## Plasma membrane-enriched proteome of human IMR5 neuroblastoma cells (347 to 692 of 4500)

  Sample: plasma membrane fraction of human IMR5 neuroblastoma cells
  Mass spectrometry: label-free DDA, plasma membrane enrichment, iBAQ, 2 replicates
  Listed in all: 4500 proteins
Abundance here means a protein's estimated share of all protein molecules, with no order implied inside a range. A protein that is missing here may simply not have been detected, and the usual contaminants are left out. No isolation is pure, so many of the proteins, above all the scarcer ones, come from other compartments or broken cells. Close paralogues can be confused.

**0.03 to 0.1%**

| gene | protein id | annotated in |
| --- | --- | --- |
| ABCB1 | P08183 | cell membrane and apical cell membrane |
| ABCC1 | P33527 | cell membrane and basolateral cell membrane |
| ACAT2 | Q9BWD1 | cytoplasm and cytosol |
| ACTB | P60709 | cytoplasm and cytoskeleton |
| AGK | Q53H12 | mitochondrion |
| AIFM1 | O95831 | mitochondrion and cytoplasm |
| AK2 | P54819 | mitochondrion |
| AKAP12 | Q02952 | cytoplasm and cell cortex |
| ALDOC | P09972 |  |
| ANO6 | Q4KMQ2 | cell membrane |
| ANP32A | P39687 | nucleus and cytoplasm |
| AP2A2 | O94973 | cell membrane and membrane |
| AP2B1 | P63010 | cell membrane and membrane |
| APH1A | Q96BI3 | endoplasmic reticulum and Golgi |
| APMAP | Q9HDC9 | membrane |
| ARF1/ARF3 | P84077 | Golgi and synapse |
| ARF6 | P62330 | cytoplasm and cytosol |
| ARHGAP36 | Q6ZRI8 |  |
| ARVCF | O00192 | cell junction and adherens junction |
| ASAH1 | Q13510 | lysosome and secreted |
| ATAD3A | Q9NVI7 | mitochondrion |
| ATP1A3 | P13637 | cell membrane |
| ATP6V0A1 | Q93050 | cytoplasmic vesicle and clathrin-coated vesicle membrane |
| ATP6V1F | Q16864 | cytoplasmic vesicle and secretory vesicle |
| ATP6V1H | Q9UI12 | cytoplasmic vesicle and clathrin-coated vesicle membrane |
| BANF1 | O75531 | nucleus and chromosome |
| BAX | Q07812 | mitochondrion and cytoplasm |
| BCAP31 | P51572 | endoplasmic reticulum |
| BET1 | O15155 | endoplasmic reticulum and Golgi |
| BPNT2 | Q9NX62 | Golgi |
| C1QBP | Q07021 | mitochondrion and nucleus |
| CACYBP | Q9HB71 | nucleus and cytoplasm |
| CAMKV | Q8NCB2 | cell membrane and cytoplasmic vesicle membrane |
| CAPZA1 | P52907 | cytoplasm and cytoskeleton |
| CASK | O14936 | nucleus and cytoplasm |
| CCDC47 | Q96A33 | endoplasmic reticulum and rough endoplasmic reticulum membrane |
| CCT4 | P50991 | cytoplasm and melanosome |
| CCT6A | P40227 | cytoplasm |
| CCT7 | Q99832 | cytoplasm |
| CD47 | Q08722 | cell membrane |
| CDC42 | P60953 | cell membrane and cytoplasm |
| CDH2 | P19022 | cell membrane and sarcolemma |
| CHCHD3 | Q9NX63 | mitochondrion and cytoplasm |
| CKMT1A | P12532 | mitochondrion |
| CLIC4 | Q9Y696 | cytoplasm and cytoskeleton |
| CLTC | Q00610 | cytoplasmic vesicle membrane and membrane |
| CNP | P09543 | membrane and melanosome |
| CNTFR | P26992 | cell membrane |
| CNTN1 | Q12860 | cell membrane |
| COX20 | Q5RI15 | mitochondrion |
| COX4I1 | P13073 | mitochondrion |
| COX5B | P10606 | mitochondrion |
| COX6A1 | P12074 | mitochondrion |
| CSE1L | P55060 | cytoplasm and nucleus |
| DBN1 | Q16643 | cytoplasm and cell projection |
| DCAKD | Q8WVC6 |  |
| DDX1 | Q92499 | nucleus and cytoplasm |
| DHCR24 | Q15392 | endoplasmic reticulum and Golgi |
| DIABLO | Q9NR28 | mitochondrion and cytoplasm |
| DNAJB11 | Q9UBS4 | endoplasmic reticulum |
| DNAJC11 | Q9NVH1 | mitochondrion |
| DPM1 | O60762 | endoplasmic reticulum |
| DYNLL1 | P63167 | cytoplasm and cytoskeleton |
| EEF1D | P29692 | nucleus |
| EEF1G | P26641 |  |
| EGFR | P00533 | cell membrane and endoplasmic reticulum |
| EIF4A1 | P60842 | cytoplasm and perinuclear region |
| ELOVL1 | Q9BW60 | endoplasmic reticulum |
| EMC2 | Q15006 | endoplasmic reticulum |
| EMD | P50402 | nucleus |
| EPB41L3 | Q9Y2J2 | cytoplasm and cytoskeleton |
| ERH | P84090 | nucleus |
| ERLIN1 | O75477 | endoplasmic reticulum |
| ERP44 | Q9BS26 | endoplasmic reticulum |
| ESYT1 | Q9BSJ8 | endoplasmic reticulum and cell membrane |
| EXTL2 | Q9UBQ6 | endoplasmic reticulum and secreted |
| FAF2 | Q96CS3 | cytoplasm and lipid droplet |
| FAU | P62861 | cytoplasm and nucleus |
| FKBP10 | Q96AY3 | endoplasmic reticulum |
| FKBP2 | P26885 | endoplasmic reticulum |
| FKBP8 | Q14318 | mitochondrion |
| FLOT2 | Q14254 | cell membrane and membrane |
| FLVCR1 | Q9Y5Y0 | cell membrane and mitochondrion |
| FSCN1 | Q16658 | cytoplasm and cytosol |
| G6PC3 | Q9BUM1 | endoplasmic reticulum |
| GBA1 | P04062 | lysosome |
| GDI2 | P50395 | cytoplasm and membrane |
| GNA11 | P29992 | cell membrane and cytoplasm |
| GOLGA7 | Q7Z5G4 | Golgi |
| GOLIM4 | O00461 | Golgi and endosome membrane |
| GOLM1 | Q8NBJ4 | Golgi |
| GOSR1 | O95249 | Golgi |
| GPC2 | Q8N158 | cell membrane and secreted |
| GSTP1 | P09211 | cytoplasm and mitochondrion |
| H1-10 | Q92522 | nucleus and chromosome |
| H2AC18/H2AC20 | Q6FI13 | nucleus and chromosome |
| HIGD1A | Q9Y241 | mitochondrion |
| HMGB1/HMGB1P1 | P09429 | nucleus and chromosome |
| HMOX2 | P30519 | microsome membrane and endoplasmic reticulum |
| HNRNPA1 | P09651 | nucleus and cytoplasm |
| HNRNPC | P07910 | nucleus |
| HNRNPK | P61978 | cytoplasm and nucleus |
| HNRNPU | Q00839 | nucleus and chromosome |
| HSD17B12 | Q53GQ0 | endoplasmic reticulum |
| HSPA6/HSPA7 | P17066 |  |
| HSPB1 | P04792 | cytoplasm and nucleus |
| HYOU1 | Q9Y4L1 | endoplasmic reticulum |
| IGF2BP1 | Q9NZI8 | nucleus and cytoplasm |
| IGF2R | P11717 | Golgi and endosome membrane |
| IGSF3 | O75054 | membrane |
| ILF2 | Q12905 | nucleus and nucleolus |
| ILVBL | A1L0T0 | endoplasmic reticulum |
| IPO5 | O00410 | cytoplasm and nucleus |
| ITGB1 | P05556 | cell membrane and cell projection |
| JPT1 | Q9UK76 | nucleus and cytoplasm |
| JUP | P14923 | cell junction and adherens junction |
| KDELR2 | P33947 | endoplasmic reticulum and Golgi |
| KTN1 | Q86UP2 | endoplasmic reticulum |
| L1CAM | P32004 | cell membrane and cell projection |
| LAMP1 | P11279 | lysosome and endosome membrane |
| LETM1 | O95202 | mitochondrion |
| LIN7C | Q9NUP9 | cell membrane and basolateral cell membrane |
| LSS | P48449 | endoplasmic reticulum |
| M6PR | P20645 | lysosome |
| MAP1B | P46821 | cytoplasm and cytoskeleton |
| MDH1 | P40925 | cytoplasm and cytosol |
| MDH2 | P40926 | mitochondrion |
| MDK | P21741 | secreted |
| MGST1 | P10620 | endoplasmic reticulum and mitochondrion |
| MLEC | Q14165 | endoplasmic reticulum |
| MOGS | Q13724 | endoplasmic reticulum |
| MPZL1 | O95297 | membrane |
| MRPL12 | P52815 | mitochondrion |
| MT-ATP6 | P00846 | mitochondrion |
| MT-CO3 | P00414 | mitochondrion |
| MTDH | Q86UE4 | endoplasmic reticulum and nucleus |
| MYH10 | P35580 | cell projection and lamellipodium |
| MYL12A/MYL12B/MYL9 | P19105 |  |
| MYL6 | P60660 |  |
| NAP1L1 | P55209 | nucleus and melanosome |
| NBAS | A2RRP1 | cytoplasm and endoplasmic reticulum |
| NDC1 | Q9BTX1 | nucleus and nuclear pore complex |
| NDRG3 | Q9UGV2 |  |
| NDUFA4 | O00483 | mitochondrion |
| NDUFA8 | P51970 | mitochondrion |
| NDUFB1 | O75438 | mitochondrion |
| NDUFB10 | O96000 | mitochondrion |
| NDUFS1 | P28331 | mitochondrion |
| NDUFS2 | O75306 | mitochondrion |
| NDUFS3 | O75489 | mitochondrion |
| NNT | Q13423 | mitochondrion |
| NSF | P46459 | cytoplasm |
| NUCB2 | P80303 | Golgi and membrane |
| OCIAD1 | Q9NX40 | endosome |
| OPA1 | O60313 | mitochondrion |
| OSTC | Q9NRP0 | endoplasmic reticulum and membrane |
| PACC1 | Q9H813 | cell membrane |
| PALS2 | Q9NZW5 | membrane |
| PARK7 | Q99497 | cell membrane and cytoplasm |
| PARP1 | P09874 | chromosome and nucleus |
| PGK1 | P00558 | cytoplasm and cytosol |
| PI4K2A | Q9BTU6 | Golgi and membrane raft |
| PIP4P1 | Q86T03 | late endosome membrane and lysosome |
| PIP4P2 | Q8N4L2 | late endosome membrane and lysosome |
| PLD3 | Q8IV08 | endoplasmic reticulum and lysosome |
| PODXL2 | Q9NZ53 | membrane |
| POR | P16435 | endoplasmic reticulum |
| PPA1 | Q15181 | cytoplasm |
| PPP1CA | P62136 | cytoplasm and nucleus |
| PPP2R1A | P30153 | cytoplasm and nucleus |
| PRAF2 | O60831 | endosome membrane |
| PRDX4 | Q13162 | cytoplasm and endoplasmic reticulum |
| PREB | Q9HCU5 | endoplasmic reticulum and nucleus |
| PRKACA | P17612 | cytoplasm and cell membrane |
| PSMA2 | P25787 | cytoplasm and nucleus |
| PSMA4 | P25789 | cytoplasm and nucleus |
| PSMA5 | P28066 | cytoplasm and nucleus |
| PSMA7 | O14818 | cytoplasm and nucleus |
| PSMB3 | P49720 | cytoplasm and nucleus |
| PTBP1 | P26599 | nucleus |
| PTPN1 | P18031 | endoplasmic reticulum |
| PTTG1IP | P53801 | membrane and cytoplasm |
| QSOX2 | Q6ZRP7 | membrane and secreted |
| RAB18 | Q9NP72 | endoplasmic reticulum and Golgi |
| RAB1B | Q9H0U4 | cytoplasm and membrane |
| RAB21 | Q9UL25 | endoplasmic reticulum and Golgi |
| RAB3A | P20336 | cytoplasm and cytosol |
| RAB8A | P61006 | cell membrane and Golgi |
| RACK1 | P63244 | cell membrane and cytoplasm |
| RALB | P11234 | cell membrane and midbody |
| RDH11 | Q8TC12 | endoplasmic reticulum |
| ROMO1 | P60602 | mitochondrion |
| RPL11 | P62913 | nucleus and nucleolus |
| RPL26 | P61254 | cytoplasm |
| RPL26L1 | Q9UNX3 |  |
| RPL28 | P46779 | cytoplasm |
| RPL34 | P49207 | cytoplasm and cytosol |
| RPL35A | P18077 | cytoplasm |
| RPL36A | P83881 | cytoplasm |
| RPL37A | P61513 | cytoplasm |
| RPL38 | P63173 | cytoplasm |
| RPS10/RPS10P5 | P46783 | cytoplasm and nucleus |
| RPS11 | P62280 | cytoplasm and nucleus |
| RPS12 | P25398 | cytoplasm and nucleus |
| RPS15 | P62841 | cytoplasm |
| RPS15A | P62244 | cytoplasm and nucleus |
| RPS16 | P62249 | cytoplasm and nucleus |
| RPS17 | P08708 | cytoplasm and nucleus |
| RPS18 | P62269 | cytoplasm |
| RPS19 | P39019 | cytoplasm and nucleus |
| RPS2 | P15880 | cytoplasm and nucleus |
| RPS24 | P62847 | cytoplasm and nucleus |
| RPS25 | P62851 | cytoplasm |
| RPS26/RPS26P11 | P62854 | cytoplasm and cytosol |
| RPS3A | P61247 | cytoplasm and nucleus |
| RPS4X | P62701 | cytoplasm and nucleus |
| RPS9 | P46781 | cytoplasm and nucleus |
| RPSA | P08865 | cell membrane and cytoplasm |
| RTN1 | Q16799 | endoplasmic reticulum and Golgi |
| SCAMP2 | O15127 | Golgi and recycling endosome membrane |
| SCAMP4 | Q969E2 | membrane |
| SCCPDH | Q8NBX0 |  |
| SCD | O00767 | endoplasmic reticulum |
| SCRIB | Q14160 | cell membrane and cell junction |
| SDCBP | O00560 | cell junction and focal adhesion |
| SDF2L1 | Q9HCN8 | endoplasmic reticulum |
| SDHA | P31040 | mitochondrion |
| SEC11A | P67812 | endoplasmic reticulum |
| SEC61A1 | P61619 | endoplasmic reticulum |
| SEC63 | Q9UGP8 | endoplasmic reticulum |
| SEPTIN7 | Q16181 | cytoplasm and chromosome |
| SERBP1 | Q8NC51 | cytoplasm and nucleus |
| SET | Q01105 | cytoplasm and cytosol |
| SEZ6L2 | Q6UXD5 | cell membrane and endoplasmic reticulum |
| SFT2D2 | O95562 | membrane |
| SGPL1 | O95470 | endoplasmic reticulum |
| SLC1A4 | P43007 | membrane and melanosome |
| SLC25A1 | P53007 | mitochondrion |
| SLC25A10 | Q9UBX3 | mitochondrion |
| SLC25A11 | Q02978 | mitochondrion |
| SLC25A24 | Q6NUK1 | mitochondrion |
| SLC25A5 | P05141 | mitochondrion and membrane |
| SLC31A1 | O15431 | cell membrane and early endosome membrane |
| SLC38A2 | Q96QD8 | cell membrane |
| SLC4A7 | Q9Y6M7 | basolateral cell membrane and apical cell membrane |
| SLC5A6 | Q9Y289 | cell membrane and apical cell membrane |
| SLC7A1 | P30825 | cell membrane |
| SNAP25 | P60880 | cytoplasm and perinuclear region |
| SOD1 | P00441 | cytoplasm and nucleus |
| SPNS1 | Q9H2V7 | lysosome and mitochondrion |
| SPTBN1 | Q01082 | cytoplasm and cytoskeleton |
| SRPRB | Q9Y5M8 | endoplasmic reticulum |
| SRSF1 | Q07955 | cytoplasm and nucleus |
| SRSF7 | Q16629 | nucleus and cytoplasm |
| SSR1 | P43307 | endoplasmic reticulum |
| ST13/ST13P5/ST13P4 | P50502 | cytoplasm |
| STIP1 | P31948 | cytoplasm and nucleus |
| STMN2 | Q93045 | cytoplasm and perinuclear region |
| STT3A | P46977 | endoplasmic reticulum |
| STT3B | Q8TCJ2 | endoplasmic reticulum |
| STX16 | O14662 | Golgi and cytoplasm |
| STX7 | O15400 | early endosome membrane |
| TBCA | O75347 | cytoplasm and cytoskeleton |
| TCP1 | P17987 | cytoplasm and cytosol |
| TFRC | P02786 | cell membrane and melanosome |
| TIMM13 | Q9Y5L4 | mitochondrion |
| TIMM50 | Q3ZCQ8 | mitochondrion and nucleus |
| TIMM9 | Q9Y5J7 | mitochondrion |
| TMED1 | Q13445 | cell membrane and endoplasmic reticulum |
| TMEM165 | Q9HC07 | Golgi |
| TMEM192 | Q8IY95 | lysosome and late endosome |
| TMEM43 | Q9BTV4 | endoplasmic reticulum and nucleus |
| TMSB10/TMSB4Y | P63313 | cytoplasm and cytoskeleton |
| TPM4 | P67936 | cytoplasm and cytoskeleton |
| TSPAN13 | O95857 | membrane |
| TUBA1A | Q71U36 | cytoplasm and cytoskeleton |
| TUBB3 | Q13509 | cytoplasm and cytoskeleton |
| TUBB8 | Q3ZCM7 | cytoplasm and cytoskeleton |
| UBE2G2 | P60604 | endoplasmic reticulum and lipid droplet |
| UGGT1 | Q9NYU2 | endoplasmic reticulum |
| VCP | P55072 | cytoplasm and cytosol |
| VGF | O15240 | secreted and cytoplasmic vesicle |
| VKORC1 | Q9BQB6 | endoplasmic reticulum |
| VPS45 | Q9NRW7 | Golgi and endosome membrane |
| YIPF5 | Q969M3 | endoplasmic reticulum and Golgi |
| ZMPSTE24 | O75844 | endoplasmic reticulum and nucleus |

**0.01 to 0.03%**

| symbol | accession | annotated in |
| --- | --- | --- |
| ABCB6 | Q9NP58 | cell membrane and mitochondrion |
| ACSL3 | O95573 | mitochondrion and peroxisome |
| ACTR1A | P61163 | cytoplasm and cytoskeleton |
| ADAM10 | O14672 | cell membrane and Golgi |
| AHCY | P23526 | cytoplasm and melanosome |
| ATP6V1D | Q9Y5K8 | membrane and cytoplasmic vesicle |
| BRI3BP | Q8WY22 | mitochondrion |
| BTF3L4 | Q96K17 |  |
| CISD1 | Q9NZ45 | mitochondrion |
| CLGN | O14967 | endoplasmic reticulum |
| CLINT1 | Q14677 | cytoplasm and perinuclear region |
| CPD | O75976 | cell membrane |
| CTPS1 | P17812 | cytoplasm and cytosol |
| DYNC1I2 | Q13409 | cytoplasm and cytoskeleton |
| ELMOD2 | Q8IZ81 |  |
| ERGIC3 | Q9Y282 | endoplasmic reticulum and Golgi |
| FADS2 | O95864 | endoplasmic reticulum |
| FARP1 | Q9Y4F1 | cell membrane and synapse |
| GLB1 | P16278 | lysosome and cytoplasm |
| GLG1 | Q92896 | Golgi and cytoplasm |
| GLIPR2 | Q9H4G4 | Golgi |
| HDGF | P51858 | nucleus and cytoplasm |
| HINT1 | P49773 | cytoplasm and nucleus |
| HNRNPH1 | P31943 | nucleus and nucleoplasm |
| HSPA9 | P38646 | mitochondrion and nucleus |
| LRRC8A | Q8IWT6 | cell membrane and lysosome |
| MESD | Q14696 | endoplasmic reticulum |
| MSN | P26038 | cell membrane and cytoplasm |
| NDUFA13 | Q9P0J0 | mitochondrion and nucleus |
| NSDHL | Q15738 | endoplasmic reticulum and lipid droplet |
| NUP62 | P37198 | nucleus and nuclear pore complex |
| OCC1 | Q8TAD7 |  |
| PDCD6IP | Q8WUM4 | cytoplasm and cytosol |
| PPP2CA | P67775 | cytoplasm and nucleus |
| PRPF19 | Q9UMS4 | nucleus and nucleoplasm |
| PSMA6 | P60900 | cytoplasm and nucleus |
| PTK7 | Q13308 | membrane and cell junction |
| RAB5B | P61020 | cell membrane and early endosome membrane |
| RPS20 | P60866 | cytoplasm |
| RUVBL1 | Q9Y265 | nucleus and nucleoplasm |
| SEPTIN11 | Q9NVA2 | cytoplasm and cytoskeleton |
| SLC39A1 | Q9NY26 | cell membrane and endoplasmic reticulum |
| SLC39A10 | Q9ULF5 | cell membrane and apical cell membrane |
| SNAP23 | O00161 | cell membrane and synapse |
| STARD3NL | O95772 | late endosome membrane |
| TMEM109 | Q9BVC6 | nucleus and endoplasmic reticulum |
| TMEM205 | Q6UW68 | membrane |
| TMEM258 | P61165 | membrane and endoplasmic reticulum |
| TMEM9 | Q9P0T7 | lysosome and late endosome membrane |
| TPD52L2 | O43399 |  |
| UFSP2 | Q9NUQ7 | endoplasmic reticulum and cytoplasm |
| UNC5B | Q8IZJ1 | cell membrane and membrane raft |
| UQCRFS1/UQCRFS1P1 | P47985 | mitochondrion |
| VAT1 | Q99536 | cytoplasm and mitochondrion |
| VMP1 | Q96GC9 | endoplasmic reticulum and cell membrane |
| WDFY1 | Q8IWB7 | early endosome |
| XRCC5 | P13010 | nucleus and nucleolus |
| XRCC6 | P12956 | nucleus and chromosome |
| YKT6 | O15498 | cytoplasm and cytosol |
| ZFPL1 | O95159 | Golgi |